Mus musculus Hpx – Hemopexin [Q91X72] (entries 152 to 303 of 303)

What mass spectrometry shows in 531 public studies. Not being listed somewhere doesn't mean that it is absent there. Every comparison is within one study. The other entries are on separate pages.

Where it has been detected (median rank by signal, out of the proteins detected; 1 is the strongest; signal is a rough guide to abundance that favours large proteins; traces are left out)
- bone marrow monocytes | #2300 of 4100 (1 study)
- brainstem | #2100 of 3300 (1 study)
- fetal liver HSPCs | #2300 of 3800 (1 study)
- cortex | #2900 of 5400 (2 studies, 2200 to 3500)
- nucleus pulposus | #2600 of 4300 (1 study)
- gastric epithelial cells | #2700 of 4400 (1 study)
- spinal cord macrophages | #3700 of 8400 (1 study)
- liver-recruited macrophages | #2800 of 4600 (1 study)
- lung neutrophils | #2700 of 4200 (1 study)
- brain endothelial cells | #3100 of 5200 (2 studies, 1700 to 4600)
- kidney tubules | #3500 of 6100 (2 studies, 2900 to 4000)
- forebrain | #3200 of 4700 (2 studies, 1200 to 5200)
- anterior presomitic mesoderm | #4200 of 7500 (1 study)
- somites | #4700 of 7500 (1 study)
- CD8+ T cells | #4800 of 7700 (1 study)

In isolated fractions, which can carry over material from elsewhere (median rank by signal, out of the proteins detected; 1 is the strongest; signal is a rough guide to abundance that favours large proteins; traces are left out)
- cerebrospinal fluid, depleted of abundant proteins | #2 of 220 (1 study)
- blood plasma, depleted of abundant proteins | #7 of 130 (2 studies, 5 to 9)
- blood serum, glycoprotein enrichment | #15 of 600 (1 study)
- blood serum, depleted of abundant proteins | #19 of 740 (5 studies, 6 to 200)
- blood serum, HDL | #19 of 610 (1 study)
- liver, extracellular matrix | #52 of 2800 (1 study)
- blood plasma, extracellular vesicles | #45 of 1500 (3 studies, 27 to 330)
- heart left ventricle, soluble fraction | #96 of 3800 (1 study)
- bronchoalveolar lavage fluid, extracellular vesicles | #34 of 330 (1 study)
- blood serum, VLDL | #74 of 960 (1 study)
- triceps brachii muscle, soluble fraction | #76 of 720 (1 study)
- lung, soluble fraction | #170 of 1900 (1 study)
- gastrocnemius muscle, soluble fraction | #280 of 4300 (1 study)
- skeletal muscle, cytosol | #160 of 1500 (1 study)
- placenta, extracellular vesicles | #160 of 1200 (1 study)
- liver, cytoplasm | #430 of 6600 (1 study)
- lung, extracellular vesicles | #270 of 2600 (1 study)
- heart, membranes | #380 of 4900 (1 study)
- lung, insoluble fraction | #260 of 2000 (1 study)
- liver, post-nuclear supernatant | #390 of 3800 (1 study)
- skeletal muscle, soluble fraction | #430 of 3100 (1 study)
- primary hepatocytes, insoluble fraction | #380 of 2200 (1 study)
- Engelbreth-Holm-Swarm sarcoma, extracellular matrix | #380 of 1600 (1 study)
- heart, mitochondria | #550 of 2500 (2 studies, 520 to 570)
- adipocytes, extracellular vesicles | #500 of 1800 (1 study)
- kidney, extracted fraction | #580 of 2300 (1 study)
- liver, mitochondria | #700 of 2700 (1 study)
- liver, membranes | #800 of 3500 (1 study)
- tail tendon, soluble fraction | #700 of 2600 (1 study)
- cerebral cortex, cytosol | #1900 of 8200 (1 study)

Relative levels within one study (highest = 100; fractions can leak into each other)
- lung 100, heart 73, spleen 50, kidney 48, down to telencephalon 27
- kidney 100, liver 86, brain 37
- lung 100, kidney 40
- kidney 100, liver 90, brain 23
- subcutaneous white adipose tissue 100, gonadal adipose tissue 63, skeletal muscle 47, bone marrow 41, down to small intestine 5
- sciatic nerve 100, paw skin 53, dorsal root ganglion 25, dorsal spinal cord 4

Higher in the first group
- amniotic fluid of mouse fetuses; day 17 vs day 15: 3.6-fold (n=3)
- aorta arch of adult male Ldlr-/- mice; high-fat diet vs normal chow diet: 2.1-fold (n=5)
- aorta of Ldlr-deficient mice; high-fat diet vs regular chow diet, 6 months: 1.7-fold (n=4)
- blood plasma of C57BL/6J wild-type mice; Candida albicans infection vs naive, in wild-type mice: 7.1-fold (n=6)
- blood plasma of TCRα-deficient mice; Candida albicans infection vs naive, in TCRα-deficient mice: 3-fold (n=6)
- blood plasma of 8-week-old C57BL/6J wild-type mice; yeast infection (72 h) vs naive, in wild-type mice: 7.1-fold (n=6)
- blood plasma of 8-week-old TCRα-knockout mice; yeast infection (72 h) vs naive, in TCRα-knockout mice: 3-fold (n=6)
- blood plasma of C57BL/6 (Black) mice; 5 days after Trypanosoma brucei brucei infection vs before infection, in control Black mice: 2.8-fold (n=4)
- blood plasma of haptoglobin-knockout mice; 5 days after Trypanosoma brucei brucei infection vs before infection, in haptoglobin-knockout mice: 2.8-fold (n=4)
- blood plasma of C57BL/6 (Black) mice; 12 days after Trypanosoma brucei brucei infection vs before infection, in control Black mice: 3.5-fold (n=3)
- blood plasma of haptoglobin-knockout mice; 12 days after Trypanosoma brucei brucei infection vs before infection, in haptoglobin-knockout mice: 2.1-fold (n=3)
- serum of adult male DBA/2 mice; malaria-associated ARDS at 7 days post-infection vs uninfected control: 3-fold (n=4)
- serum of adult male DBA/2 mice; malaria-associated ARDS at 9 days post-infection vs uninfected control: 2.8-fold (n=4)
- DTT/ACN-treated serum of adult male DBA/2 mice; malaria-associated ARDS at 7 days post-infection vs uninfected control: 3.5-fold (n=4)
- TCA/acetone-precipitated serum of adult male DBA/2 mice; malaria-associated ARDS at 7 days post-infection vs uninfected control: 2.8-fold (n=4)
- TCA/acetone-precipitated serum of adult male DBA/2 mice; malaria-associated ARDS at 9 days post-infection vs uninfected control: 2.5-fold (n=4)
- tibial bone marrow of adult male C57BL/6JCrl mice; adenine-induced chronic kidney disease vs control diet, both vehicle-treated: 2.1-fold (n=5)
- cytoplasmic fraction of bone marrow cells from INR leukemic mice co-cultured with bone marrow endothelial cells; Compound 27 Elovl1 inhibitor (5 days) vs vehicle: 2.9-fold (n=3)
- membrane fraction of bone marrow cells from INR leukemic mice co-cultured with bone marrow endothelial cells; Compound 27 Elovl1 inhibitor (7 days) vs vehicle: 3.1-fold (n=3)
- brains of adult mice; LPS vs vehicle: 3.2-fold (n=5)
- interscapular brown adipose tissue of mice; high-fat diet vs normal chow diet: 1.5-fold (n=4)
- colon of adult C57BL/6 mice; DSS-induced colitis vs healthy control: 2-fold (n=2)
- EpCAM+ colonic epithelial cells sorted from distal colon of C57BL/6 mice; wild-type C. rodentium-attached cells (6 dpi) vs uninfected: 1.7-fold (n=3)
- EpCAM+ colonic epithelial cells sorted from distal colon of C57BL/6 mice; C. rodentium-attached vs non-attached cells, wild-type infection at 6 dpi: 1.4-fold (n=3)
- corpus callosum of mice; lysolecithin lesion at 7 dpi vs no injection: quantified only in 7 dpi (n=4)
- distal colon of mice; treated vs untreated: 3.6-fold (n=8)
- kidney of adult mice; unilateral ureteral obstruction vs sham operation: 3.4-fold (n=5)
- kidney of adult mice; high-fat diet vs standard diet, in wild-type mice: 2-fold (n=4)
- kidney of adult male C57BL/6 mice; sepsis-associated acute kidney injury vs sepsis without kidney injury, both 24 h after LPS: 2.1-fold (n=6)
- kidney of male mice; ischemia-reperfusion injury vs sham, both on control diet: 3.2-fold (n=3)
- kidney of male mice; ischemia-reperfusion injury vs sham, both on methionine-deprived diet: 2.7-fold (n=3)
- mitochondria isolated from liver of adult C3H/HeJ mice; DEN-induced tumor vs saline-treated liver: 2.8-fold (n=8)
- mitochondria isolated from liver of adult C3H/HeJ mice; DEN-induced tumor vs nontumor tissue of DEN-treated mice: 1.7-fold (n=9)
- liver of C57BL/6N-background mice; Apc/Smad4 intestinal cancer cachexia vs wild-type littermates, females: 1.5-fold (n=2)
- liver of C57BL/6N-background mice; Apc/Smad4 intestinal cancer cachexia vs wild-type littermates, males: 1.9-fold (n=2)
- liver of BALB/c nude mice; SEKI melanoma xenograft cachexia vs tumour-free controls, females: 2.4-fold (n=2)
- liver of BALB/c nude mice; SEKI melanoma xenograft cachexia vs tumour-free controls, males: 2.6-fold (n=2)
- liver of mice; CDAHFD vs regular chow: 1.7-fold (n=6)
- liver of LAP-tTA/tetO-MYC mice; MYC-driven hepatocellular carcinoma (MYC on) vs normal liver (MYC off): 5.6-fold (n=9)
- liver of mice; HPRT1 DsiRNA lipid nanoparticles vs no lipid nanoparticles, wild type: 4.2-fold (n=3)
- liver of mice; HPRT1 DsiRNA lipid nanoparticles vs no lipid nanoparticles, LDLR knockout: 2.2-fold (n=3)
- livers of adult female mice after 24 h fasting; hepatocyte Tsc1 knockout with RagA GTP vs wild type: 1.9-fold (n=4)
- liver of mice; advanced NASH (fibrotic) vs normal: 2.4-fold (n=8)
- liver of Ldlr-deficient mice; high-fat diet vs regular chow diet, 6 months: 2.1-fold (n=6)
- liver of mice; old (19-21 months) vs young adult (3-4 months): 2.1-fold (n=5)
- cytoplasmic fraction of livers from 3-month-old C57BL/6 mice; hepatocyte-specific Atg7 knockout vs control: 2.1-fold
- cytoplasmic fraction of livers from 3-month-old C57BL/6 mice; hepatocyte Atg7 knockout with p62 S351A vs control: 2.1-fold
- cytoplasmic fraction of livers from 3-month-old C57BL/6 mice; hepatocyte Atg7 knockout with p62 T352A vs control: 2-fold
- liver of adult male CD2F1 mice; C26 tumour-bearing cachexia vs PBS control, both vehicle-treated: 5.5-fold (n=4)
- liver of mice; high-fat diet vs normal chow diet: 1.8-fold (n=8)
- lungs of 22-week-old C57BL/6J mice; H5N1 NS1 mutant (4 d) vs mock: 3.2-fold (n=3)
- lungs of 22-week-old C57BL/6J mice; H5N1 NS1 mutant (7 d) vs mock: 4.1-fold (n=3)
- whole lung of C57BL/6 mice; old (24 months) vs young (3 months): 2.9-fold (n=4)
- lung of adult male C57BL/6 mice; LPS vs saline control: 2.9-fold (n=3)
- lung of adult male C57BL/6 mice; LPS plus insulin vs saline control: 3.3-fold (n=3)
- lung tissue of mice; bleomycin vs saline, in Vcan heterozygous mice: 6.1-fold (n=3)
- lung of adult C57BL/6J mice; bleomycin (21 days) vs PBS, in wild type: 2-fold (n=3)
- lung of mice; Bothrops jararaca venom (24 h) vs saline: 1.7-fold (n=6)
- pancreas of mice; cerulein-induced acute pancreatitis vs sham: 3.4-fold (n=6)
- proximal colon of mice; treated vs untreated: 3.8-fold (n=8)
- right ventricle of mice; Pkp2 conditional knockout vs control: 1.6-fold (n=5)
- myofibrillar fraction of gastrocnemius muscle of male CD2F1 mice; C26 cancer cachexia vs saline-injected control: 9-fold (n=6)
- skin of mice; skin incision vs sham: 2.9-fold (n=3)
- back skin of adult mice; imiquimod with vehicle gel vs vehicle gel only: 3.2-fold (n=6)
- spleen of C57BL/6J mice; 4 weeks vs 1 week of age: 2.5-fold (n=10)
- spleen of C57BL/6J mice; 8 weeks vs 4 weeks of age: 1.6-fold (n=10)
- tears of adult female mice; corneal abrasion (18 h) vs basal, in Pax6+/+ mice: 37-fold (n=5)
- tears of adult female mice; corneal abrasion (18 h) vs basal, in Pax6+/- mutant mice: 41-fold (n=5)
- tears of adult male mice; corneal abrasion (18 h) vs basal, in Pax6+/+ mice: 8.3-fold (n=5)
- tears of adult male mice; corneal abrasion (18 h) vs basal, in Pax6+/- mutant mice: 41-fold (n=5)
- tears of adult female mice; Pax6+/- mutant vs Pax6+/+ control, basal tears: 3.1-fold (n=5)
- testis of 11-month-old male mice; human aromatase overexpression (AROM+) vs wild type: 3.4-fold (n=3)
- 24 h urine collections from adult LRP2(fl/fl);apoE-Cre mice; proximal tubule megalin deletion vs Cre-negative control, before cardiac arrest and CPR: 7.4-fold (n=2)
- urine of mice; 2 weeks of hormone pellet vs before treatment: 2.7-fold (n=8)
- urine of mice; 4 weeks of hormone pellet vs before treatment: 4.7-fold (n=8)
- urine of mice; 8 weeks of hormone pellet vs before treatment: 3.6-fold (n=8)

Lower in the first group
- top7-abundant-protein-depleted plasma of C57BL/6J mice; LPS (4 h) vs saline: 2.3-fold (n=3)
- membrane fraction of bone marrow cells from INR leukemic mice cultured ex vivo; methyl beta-cyclodextrin (24 h) vs vehicle: 1.9-fold (n=3)
- extracellular vesicles from bronchoalveolar lavage fluid of C57BL/6J mice; JQ1 vs no inhibitor, both with poly I:C: 2-fold (n=6)
- brown adipose tissue of mice; Emc3 knockout vs floxed control: 2.2-fold (n=3)
- cecum of adult female C57BL/6J mice; germ-free vs conventional microbiota: 1.9-fold (n=7)
- cochleae of male BALB/c mice vs cochleae of adult male BALB/c mice; neonatal vs normal-hearing adult: 3-fold (n=3)
- epididymal visceral white adipose tissue of mice; 4 weeks high-fat diet then 4 weeks chow vs 8 weeks regular chow: 2.2-fold (n=5)
- hearts of C57BL/6J mice; Ant1 knockout vs wild type: 2.2-fold (n=3)
- liver of male C57BL/6 mice; NPLC0393 vs no NPLC0393, both with CCl4: 1.3-fold (n=3)
- liver of mice; liver-specific Lonp1 knockout vs wild type: 2-fold (n=3)
- lung of adult C57BL/6J mice; Adh5 knockout vs wild type, both bleomycin-treated: 2.1-fold (n=3)
- oocyte-like cells (mini-oocytes) induced in culture from mouse embryonic stem cells vs fully grown oocytes collected from ovaries of mice; 4F mini-oocytes (day 21) vs in vivo fully grown oocytes: quantified only in In vivo oocytes (n=3)

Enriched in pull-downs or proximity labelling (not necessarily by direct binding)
- biotin-labeled proteins enriched from mouse cerebellum after in vivo photo-proximity labeling with GRID2 nanobody Nb381-DBF and labeling reagent 2; light irradiation (50 mA) vs 0 mA: quantified only in light 50 mA (n=2)
- biotin-labeled proteins enriched from mouse cerebellum after in vivo photo-proximity labeling with GRID2 nanobody Nb381-DBF and labeling reagent 3 (Hyd-PEG4-dBt); light irradiation (100 mA) vs no light: 2.2-fold (n=2)

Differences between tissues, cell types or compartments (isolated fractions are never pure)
- Mus musculus; dorsal spinal cord vs dorsal root ganglia: 6.4-fold lower (n=6)
- Mus musculus; heart vs skeletal muscle: 1.7-fold higher (n=4)
- Mus musculus; kidney vs brain: 2.7-fold higher (n=2)
- Mus musculus; kidney vs brain: 4.3-fold higher (n=2)
- Mus musculus nuclear extract; kidney vs liver, ZT4: 2-fold higher (n=3)
- hepatocytes sorted by CD73 and E-cadherin from mouse liver; lobule layer 8 vs lobule layer 1: 1.8-fold higher (n=5)
- Mus musculus; liver vs brain: 2.4-fold higher (n=2)
- Mus musculus; liver vs brain: 3.9-fold higher (n=2)
- Mus musculus; lung vs kidney: 2.2-fold higher (n=3)
- heart tissue of mice; right atrium vs right ventricle: 1.6-fold higher (n=3)
- Mus musculus; epithelial cell-enriched fraction vs whole jejunum tissue: 2.5-fold lower (n=9)